== xaa-Pro dipeptidase (XP_005653330.2), Sus scrofa ==

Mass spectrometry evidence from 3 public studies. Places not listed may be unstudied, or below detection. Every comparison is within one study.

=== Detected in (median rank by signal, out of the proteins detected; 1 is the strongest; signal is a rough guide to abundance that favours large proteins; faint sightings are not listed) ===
- skeletal muscle; rank 800 of 1800 (2 studies, 680 to 920)
- muscle satellite cells; rank 1200 of 2700 (1 study)
- skeletal muscle (upper arm); rank 1000 of 1600 (1 study)
- skeletal muscle (thigh); rank 1200 of 1700 (1 study)
- heart; rank 1200 of 1700 (1 study)

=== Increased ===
- DMD exon 52 deletion vs wild type, younger than 1 week — skeletal muscle of domestic pigs — 1.7-fold (n=4)